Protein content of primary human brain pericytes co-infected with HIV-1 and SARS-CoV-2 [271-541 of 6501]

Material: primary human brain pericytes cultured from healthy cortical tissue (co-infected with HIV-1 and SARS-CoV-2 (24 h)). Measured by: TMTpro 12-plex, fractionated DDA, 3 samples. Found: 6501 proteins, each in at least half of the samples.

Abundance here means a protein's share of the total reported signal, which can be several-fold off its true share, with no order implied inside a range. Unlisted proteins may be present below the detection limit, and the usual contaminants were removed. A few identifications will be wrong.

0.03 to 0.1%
AARS1
ACAT1
ACIN1
ACO1
ACSL3
ACSL4
ACTR2
ACTR3
ADH5
AHCY
AK2
AK3
ALDH18A1
ALDH7A1
ALDH9A1
ANXA11
ANXA4
APMAP
ARCN1
ARPC1B
ARPC2
ARPC3
ARPC5
ASS1
ATIC
ATP1B3
ATP2A2
ATP5F1C
ATP5PD
ATP5PO
ATP6V1A
BCLAF1
BIN1
BTF3
BZW1
C3
CAND1
CAPNS1
CAPZB
CAST
CD109
CD44
CD59
CDC37
CHCHD3
COL6A1
COPG1
CORO1C
CS
CSDE1
CSE1L
CTNNA1
DBNL
DCTN1
DCTN2
DDX1
DDX46
DDX5
DECR1
DEK
DLST
DNAJC8
DPP4
DPYSL2
DPYSL3
DSP
ECHS1
EDF1
EEF1D
EEF1G
EHD2
EIF2AK2
EIF2S3
EIF3B
EIF3C
EIF4H
EIF5A
ERP29
ERP44
ESYT1
EZR
FAM114A1
FKBP3
FKBP9
FTH1
FTL
FUS
G3BP1
GARS1
GART
GBE1
GBP1
GDI2
GGT5
GOT2
GSR
GSTO1
GSTP1
GTF2I
HADH
HADHB
HLA-A
HMGA1
HMGB2
HMGN2
HNRNPDL
HNRNPL
HNRNPR
HP1BP3
HUWE1
IARS1
IDH2
IDH3A
IKBIP
ILF2
ITGA3
ITGAV
KARS1
KHDRBS1
KIF5B
KRT18
LAMA5
LAMB1
LAMC1
LARP1
LARS1
LETM1
LGALS3
LGALS3BP
LIMA1
LMAN1
LMAN2
LTA4H
MACF1
MANF
MAT2A
MDH1
MRC2
MTHFD1
MX2
MYL6
NARS1
NASP
NIBAN2
NNT
NRP1
NUCKS1
NUDC
OAS2
OAS3
P4HA2
PACSIN2
PAICS
PALM2AKAP2
PARP1
PARP4
PEBP1
PFKP
PGAM1
PGM1
PITRM1
PPA1
PPA2
PPP2R1A
PRDX2
PRPF8
PRRC2C
PSIP1
PSMA1
PSMA3
PSMA5
PSMC1
PSMC3
PSMC4
PSMC6
PSMD3
PTBP1
PTGES3
PTGR1
PTX3
QARS1
RAB7A
RAD23B
RAD50
RAN
RANBP2
RARS1
RBMX
RDX
RECQL
REEP5
RNF213
RNH1
RPL12
RPL13
RPL13A
RPL14
RPL15
RPL23A
RPL24
RPL28
RPL29
RPL31
RPL35
RPL35A
RPL37
RPL7A
RPL8
RPN2
RPS10
RPS16
RPS18
RPS4X
RPS5
RPS6
RPS8
RPSA
RUVBL2
S100A11
S100A4
SCARB2
SCP2
SCRN1
SEC31A
SEPTIN2
SERPINB5
SF3A1
SF3B1
SF3B3
SH3GL1
SHMT2
SLC25A24
SMC3
SNRNP200
SNRNP70
SNX2
SNX6
SRRT
SRSF1
SSBP1
ST13
STOML2
SUB1
SUCLG2
SUPT16H
SYNCRIP
TARS1
TCERG1
TFAM
TGFBI
TMEM43
TNC
TNKS1BP1
TOP1
TPT1
TXNRD1
UBAP2L
UBE2N
UGDH
UGP2
UQCRB
UQCRC2
USO1
VARS1
VDAC3
YARS1
YLPM1
YWHAB
YWHAE
YWHAQ
ZYX